**Calreticulin (LOC100776524), Glycine max [I1LJN2]**

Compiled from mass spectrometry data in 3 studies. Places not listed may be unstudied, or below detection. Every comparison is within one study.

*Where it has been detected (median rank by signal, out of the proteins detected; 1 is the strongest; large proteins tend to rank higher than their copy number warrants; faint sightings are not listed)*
* root [#1300 of 5500 (1 study)]
* radicle [#1500 of 3100 (1 study)]
* leaf [#3900 of 7200 (1 study)]

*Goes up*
* flooding (2 days) vs non-flooded, in mutant line, in roots including hypocotyl of 4-day-old soybean seedlings, flooding-tolerant mutant line: 1.6-fold (n=3)